== Mus musculus Glod4 (Glyoxalase domain-containing protein 4) [Q9CPV4] (entries 1 to 240 of 481) ==

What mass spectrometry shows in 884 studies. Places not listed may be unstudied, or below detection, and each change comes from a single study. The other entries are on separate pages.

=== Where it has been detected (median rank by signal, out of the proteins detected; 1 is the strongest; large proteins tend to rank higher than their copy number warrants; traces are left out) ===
- embryo head	no. 230 of 7400 (1 study)
- pancreatic cancer organoids	no. 220 of 5100 (1 study)
- peripheral nerve	no. 170 of 2900 (1 study)
- glomeruli	no. 320 of 9700 (1 study)
- B16 cells	no. 250 of 5600 (1 study)
- sciatic nerve	no. 270 of 5500 (6 studies, 240 to 410)
- spermatocytes	no. 310 of 7000 (1 study)
- lens fiber cells	no. 190 of 2300 (1 study)
- lung fibroblasts	no. 340 of 7100 (1 study)
- LLC cells	no. 300 of 5500 (1 study)
- bEnd.3 cells	no. 300 of 5300 (2 studies, 210 to 400)
- peritoneal mast cells	no. 290 of 4700 (1 study)
- B16-F10 cells	no. 390 of 7400 (1 study)
- midbrain	no. 330 of 5100 (1 study)
- ventral tegmental area	no. 270 of 3200 (1 study)
- ML-1 cells	no. 410 of 7000 (1 study)
- bone marrow inflammatory monocytes	no. 410 of 6700 (1 study)
- kidney glomerulus	no. 470 of 8800 (1 study)
- astrocytes	no. 450 of 6800 (2 studies, 430 to 470)
- microglia	no. 430 of 6000 (9 studies, middle half 360 to 590)
- skin fibroblasts	no. 410 of 5400 (1 study)
- reticulocytes	no. 250 of 2000 (1 study)
- rectus femoris muscle	no. 290 of 2700 (1 study)
- gonadal adipose tissue	no. 470 of 6400 (1 study)
- cortical thymic epithelial cells	no. 330 of 2900 (1 study)
- kidney (Mus musculus with Mouse kidney parvovirus)	no. 280 of 2100 (1 study)
- Hoxb8 progenitor cells	no. 430 of 4800 (1 study)
- alveolar type 2 cells	no. 390 of 3700 (1 study)
- spinal cord stem cell cultures	no. 450 of 4900 (1 study)
- marginal zone B cells	no. 450 of 4900 (1 study)
- splenic marginal zone B cells	no. 460 of 4900 (1 study)
- right atrium	no. 480 of 5500 (2 studies, 440 to 530)
- large intestine	no. 560 of 7300 (1 study)
- lens	no. 360 of 3100 (2 studies, 360 to 370)
- cochlea	no. 240 of 1300 (1 study)
- left atrium	no. 490 of 5300 (2 studies, 440 to 550)
- gastruloids	no. 480 of 5000 (1 study)
- forebrain	no. 470 of 4700 (2 studies, 400 to 540)
- corpus callosum	no. 500 of 5100 (2 studies, 490 to 500)
- cardiac outflow tract	no. 550 of 6200 (1 study)
- B cells	no. 540 of 6000 (3 studies, 380 to 880)
- liver sinusoidal endothelial cells	no. 570 of 6500 (1 study)
- sublingual gland	no. 440 of 3900 (1 study)
- blood progenitor cells	no. 640 of 8300 (1 study)
- mammary xenograft tumor (Homo sapiens with Mus musculus)	no. 640 of 8100 (1 study)
- preMegE bone marrow progenitors	no. 460 of 4200 (1 study)
- thymus	no. 640 of 7800 (3 studies, 490 to 770)
- ovary	no. 600 of 6900 (2 studies, 490 to 710)
- peritoneal macrophages	no. 600 of 6800 (1 study)
- somites	no. 640 of 7500 (1 study)
- cortical cultures (Mus musculus with Human alphaherpesvirus 1)	no. 470 of 4100 (1 study)
- Th2 cells	no. 630 of 7200 (2 studies, 410 to 840)
- cultured microglia	no. 620 of 7000 (1 study)
- anterior presomitic mesoderm	no. 650 of 7500 (1 study)
- posterior presomitic mesoderm	no. 640 of 7400 (1 study)
- lymph node T cells	no. 630 of 7000 (1 study)
- colon epithelium (Mus musculus with Citrobacter rodentium)	no. 600 of 6300 (1 study)
- left ventricle	no. 510 of 4600 (7 studies, 140 to 850)
- paw skin	no. 630 of 6900 (2 studies, 490 to 770)
- prefrontal cortex	no. 570 of 5600 (4 studies, 420 to 710)
- splenic red pulp macrophages	no. 610 of 6400 (1 study)
- natural killer cells	no. 520 of 4600 (2 studies, 390 to 640)
- primary neurons	no. 740 of 9200 (1 study)
- activated splenocytes	no. 550 of 5000 (1 study)
- cortical astrocytes	no. 480 of 3900 (2 studies, 450 to 520)
- dentate gyrus granule cell layer	no. 480 of 3700 (1 study)
- hypothalamus	no. 490 of 3900 (9 studies, middle half 460 to 730)
- spleen B cells	no. 600 of 5900 (2 studies, 520 to 680)
- spleen	no. 610 of 6100 (13 studies, middle half 530 to 770)
- thalamus	no. 570 of 5200 (2 studies, 540 to 590)
- MutuDC cells	no. 640 of 6400 (1 study)
- neural retina	no. 630 of 6200 (2 studies, 380 to 880)
- podocytes	no. 590 of 5500 (2 studies, 460 to 720)
- glomerular endothelial cells	no. 510 of 4000 (1 study)
- submandibular gland	no. 510 of 3900 (1 study)
- pancreatic epithelial cells	no. 610 of 5400 (1 study)
- hematopoietic stem cells	no. 330 of 1500 (3 studies, 230 to 430)
- pancreatic islets	no. 640 of 5700 (6 studies, 380 to 900)
- diaphragm	no. 660 of 6100 (1 study)
- epididymal white adipose tissue	no. 590 of 4800 (5 studies, 210 to 800)
- heart left ventricle	no. 450 of 2900 (7 studies, 210 to 1200)
- testis	no. 590 of 4800 (10 studies, middle half 530 to 780)
- seminal vesicle	no. 200 of 560 (1 study)
- renal proximal tubule cells	no. 380 of 2000 (1 study)
- round spermatids	no. 670 of 6100 (2 studies, 520 to 820)
- type II pneumocytes	no. 340 of 1600 (1 study)
- peritoneal exudate cells	no. 590 of 4700 (1 study)
- Hoxb8-derived neutrophils	no. 540 of 3900 (1 study)
- neocortex	no. 610 of 5100 (1 study)
- right ventricle	no. 590 of 4800 (4 studies, 500 to 860)
- Hoxb8-derived macrophages	no. 620 of 5100 (2 studies, 610 to 620)
- spinal cord	no. 490 of 3300 (6 studies, 380 to 890)
- pluripotent stem cells	no. 720 of 7000 (1 study)
- bone marrow	no. 580 of 4400 (4 studies, 480 to 660)
- dorsal root ganglion	no. 770 of 7900 (3 studies, 170 to 780)
- activated B cells	no. 770 of 7800 (2 studies, 710 to 830)
- muscle-tendon junction	no. 510 of 3400 (1 study)
- bone marrow neutrophils	no. 540 of 3700 (4 studies, 510 to 1200)
- small intestine	no. 630 of 5200 (3 studies, 230 to 740)
- reprogrammed hepatocytes	no. 550 of 3800 (1 study)
- spleen T cells	no. 510 of 3300 (1 study)
- subcutaneous adipose tissue	no. 710 of 6200 (2 studies, 690 to 730)
- cultured hippocampal neurons	no. 600 of 4400 (1 study)
- Hoxb8-FL cells	no. 460 of 2600 (1 study)
- visceral adipose tissue	no. 720 of 6300 (2 studies, 650 to 800)
- preosteoclasts	no. 680 of 5600 (1 study)
- striatum	no. 620 of 4700 (11 studies, middle half 470 to 850)
- nucleus pulposus	no. 600 of 4300 (1 study)
- hippocampal CA pyramidal cell layer	no. 560 of 3800 (1 study)
- lung neutrophils	no. 580 of 4000 (2 studies, 500 to 660)
- brain	no. 600 of 4400 (46 studies, middle half 470 to 780)
- inhibitory forebrain neurons	no. 560 of 3800 (1 study)
- Ba/F3 cells	no. 650 of 4900 (3 studies, 470 to 820)
- kidney	no. 650 of 4800 (28 studies, middle half 490 to 820)
- embryonic cerebral cortex	no. 730 of 6200 (2 studies, 670 to 790)
- retina	no. 520 of 3100 (15 studies, middle half 390 to 680)
- lung	no. 660 of 5000 (21 studies, middle half 480 to 910)
- preCFU-E bone marrow progenitors	no. 620 of 4400 (1 study)
- cortex	no. 470 of 2500 (5 studies, 220 to 880)
- spinal cord macrophages	no. 860 of 8400 (1 study)
- heart infarct border zone	no. 510 of 2900 (1 study)
- colon epithelial cells	no. 650 of 4700 (5 studies, 600 to 1400)
- hematopoietic progenitor cells	no. 770 of 6600 (1 study)
- medial prefrontal cortex	no. 470 of 2400 (1 study)
- C2C12 cells	no. 750 of 6100 (2 studies, 550 to 940)
- mast cells	no. 780 of 6600 (1 study)
- heart	no. 570 of 3400 (36 studies, middle half 450 to 800)
- tenocytes	no. 770 of 6200 (1 study)
- cortico-hippocampal neurons	no. 600 of 3800 (1 study)
- AML cells	no. 730 of 5600 (1 study)
- brainstem	no. 690 of 5000 (2 studies, 610 to 780)
- cortical neurons (Mus musculus with West Nile virus)	no. 690 of 4800 (1 study)
- neuroblastoma tumor	no. 900 of 8200 (2 studies, 660 to 1100)
- EpH4 cells	no. 420 of 1800 (1 study)
- muscle	no. 590 of 3500 (2 studies, 430 to 750)
- CGR8 cells	no. 770 of 6000 (1 study)
- colonic mucus	no. 390 of 1500 (1 study)
- hepatoma cells	no. 940 of 8600 (1 study)
- C2C12 myotubes	no. 620 of 3700 (4 studies, 360 to 1400)
- retinal progenitor cells	no. 700 of 4700 (1 study)
- NSC-34 cells	no. 810 of 6300 (1 study)
- pericytes	no. 730 of 5000 (1 study)
- hippocampus	no. 650 of 4000 (46 studies, middle half 500 to 800)
- liver endothelial cells	no. 660 of 4100 (1 study)
- BV-2 cells	no. 800 of 6000 (5 studies, 640 to 890)
- Pfa1 cells	no. 660 of 4100 (1 study)
- brain endothelial cells	no. 630 of 3700 (6 studies, 360 to 680)
- forepaw	no. 610 of 3500 (1 study)
- cortical GFP-negative cells	no. 650 of 3900 (2 studies, 600 to 700)
- MIN6 cells	no. 780 of 5600 (2 studies, 690 to 870)
- liver	no. 700 of 4500 (96 studies, middle half 560 to 880)
- hepatocytes	no. 660 of 3900 (5 studies, 360 to 1300)
- Hepa 1-6 cells	no. 820 of 6100 (2 studies, 810 to 830)
- soleus muscle	no. 680 of 4200 (7 studies, 430 to 1100)
- glomerulus	no. 690 of 4200 (5 studies, 510 to 1200)
- back skin	no. 640 of 3600 (1 study)
- cardiomyocytes	no. 420 of 1600 (4 studies, 290 to 460)
- head	no. 810 of 5800 (1 study)
- brown adipose tissue	no. 660 of 3800 (12 studies, middle half 530 to 680)
- frontal cortex	no. 700 of 4200 (3 studies, 360 to 1100)
- pancreas	no. 890 of 7000 (3 studies, 880 to 950)
- N9 microglia	no. 860 of 6300 (1 study)
- C2C12 myoblasts	no. 450 of 1700 (1 study)
- adipose tissue	no. 870 of 6500 (1 study)
- 3T3-L1 adipocytes	no. 590 of 3000 (1 study)
- tear fluid	no. 400 of 1300 (2 studies, 390 to 410)
- MH22a cells	no. 870 of 6300 (1 study)
- late 2-cell embryo	no. 800 of 5200 (2 studies, 610 to 1000)
- cytotoxic T cells	no. 900 of 6600 (5 studies, 800 to 1200)
- cortical projection neurons	no. 420 of 1400 (1 study)
- lung tumor	no. 800 of 5000 (2 studies, 710 to 880)
- NIH-3T3 cells	no. 760 of 4600 (8 studies, middle half 700 to 1000)
- AML12 cells	no. 720 of 4100 (3 studies, 440 to 930)
- immortalized bone marrow-derived macrophages	no. 750 of 4400 (5 studies, 620 to 1200)
- stomach	no. 1000 of 7700 (3 studies, 570 to 1100)
- leukemia stem cells	no. 890 of 6100 (2 studies, 680 to 1100)
- embryonic stem cells	no. 810 of 4900 (26 studies, middle half 760 to 940)
- CD8+ T cells	no. 930 of 6500 (15 studies, middle half 800 to 1100)
- CD4+ T cells	no. 900 of 6100 (9 studies, middle half 820 to 940)
- lung adenocarcinoma cells	no. 860 of 5500 (1 study)
- saliva	no. 610 of 2700 (1 study)
- Paneth cells (Mus musculus with Salmonella enterica)	no. 790 of 4600 (1 study)
- gastric epithelial cells	no. 770 of 4400 (1 study)
- hippocampal neurons	no. 1000 of 7300 (2 studies, 650 to 1300)
- prostate	no. 650 of 3100 (2 studies, 580 to 710)
- cerebral cortex	no. 780 of 4400 (16 studies, middle half 540 to 1000)
- spermatogonia	no. 900 of 5900 (2 studies, 780 to 1000)
- distal colon	no. 910 of 6000 (1 study)
- intestinal epithelial cells	no. 1000 of 7300 (1 study)
- pancreatic cancer cells	no. 1000 of 7100 (1 study)
- mesangial cells	no. 700 of 3500 (1 study)
- cecum	no. 770 of 4200 (1 study)
- neural stem cells	no. 710 of 3600 (4 studies, 430 to 890)
- late 1-cell embryo	no. 860 of 5200 (2 studies, 710 to 1000)
- colon (Mus musculus with Citrobacter rodentium)	no. 820 of 4700 (1 study)
- RAW264.7 cells (Mus musculus with Streptococcus suis)	no. 640 of 2800 (1 study)
- cortical cultures	no. 620 of 2700 (2 studies, 540 to 700)
- NCU10K cells	no. 720 of 3600 (1 study)
- subcutaneous white adipose tissue	no. 940 of 6100 (3 studies, 520 to 1200)
- intestinal organoids	no. 820 of 4600 (3 studies, 760 to 820)
- morula	no. 790 of 4300 (2 studies, 780 to 800)
- kidney tubules	no. 940 of 6100 (2 studies, 860 to 1000)
- Paneth cells	no. 820 of 4600 (1 study)
- dorsal root ganglion macrophages	no. 520 of 1900 (1 study)
- RAW264.7 cells	no. 860 of 4900 (5 studies, 590 to 1000)
- bone marrow pro/pre-B cells	no. 800 of 4200 (1 study)
- cerebellum	no. 730 of 3500 (12 studies, middle half 550 to 870)
- IMG microglial cells	no. 1100 of 7700 (2 studies, 910 to 1300)
- alveolar macrophages	no. 780 of 4000 (1 study)
- muscle satellite cells	no. 650 of 2700 (1 study)
- femur	no. 770 of 3700 (2 studies, 560 to 980)
- primary hepatocytes	no. 890 of 4900 (2 studies, 670 to 1100)
- muscle stem cells	no. 970 of 5900 (2 studies, 850 to 1100)
- sperm	no. 830 of 4200 (3 studies, 630 to 830)
- pre-B cells	no. 700 of 3000 (2 studies, 600 to 790)
- lineage-negative bone marrow cells	no. 810 of 4000 (1 study)
- iKras PDAC cells	no. 920 of 5100 (1 study)
- activated T cells	no. 610 of 2300 (1 study)
- bone marrow monocytes	no. 830 of 4100 (1 study)
- neural progenitor cells	no. 630 of 2400 (3 studies, 390 to 640)
- T cells	no. 920 of 5100 (4 studies, 720 to 1700)
- blood basophils	no. 790 of 3700 (1 study)
- ileum	no. 810 of 3800 (2 studies, 390 to 1200)
- macrophages	no. 970 of 5500 (2 studies, 590 to 1300)
- circle of Willis	no. 830 of 4000 (1 study)
- proximal colon	no. 1000 of 5900 (1 study)
- thoracic aorta	no. 1200 of 7900 (1 study)
- cortical neurons	no. 920 of 4900 (9 studies, middle half 800 to 1100)
- jejunum	no. 890 of 4500 (4 studies, 690 to 1200)
- LSK hematopoietic stem and progenitor cells	no. 510 of 1500 (1 study)
- synovial fluid	no. 580 of 2000 (1 study)
- caudate putamen	no. 510 of 1500 (1 study)
- skeletal muscle	no. 760 of 3200 (17 studies, middle half 490 to 960)
- nucleus accumbens	no. 550 of 1700 (4 studies, 500 to 590)
- Purkinje cells	no. 690 of 2600 (1 study)
- forearm bone	no. 1100 of 6400 (1 study)
- KPK cells	no. 810 of 3700 (1 study)
- hippocampal slice culture	no. 570 of 1800 (1 study)
- spinal cord neural stem cells	no. 990 of 5400 (1 study)
- pelvis	no. 1100 of 6100 (1 study)